Danio rerio myl12.1 – Myosin, light chain 12, genome duplicate 1

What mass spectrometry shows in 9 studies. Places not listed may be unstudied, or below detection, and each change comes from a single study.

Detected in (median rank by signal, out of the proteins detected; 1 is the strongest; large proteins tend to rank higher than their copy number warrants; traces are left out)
- endothelial cells; #53 of 2000 (1 study)
- larval trunk; #490 of 5700 (1 study)
- liver; #710 of 5200 (1 study)
- eye; #530 of 2700 (1 study)
- PAC2 cells; #900 of 6400 (1 study)
- sperm; #1100 of 4700 (1 study)
- larva; #580 of 1300 (1 study)
- embryo; #740 of 1500 (1 study)
- atrium; #2400 of 5300 (1 study)
- ventricle; #2800 of 5000 (1 study)

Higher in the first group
- whole eyes of adult zebrafish | bbs1 knockout vs wild type | 1.5× (n=4)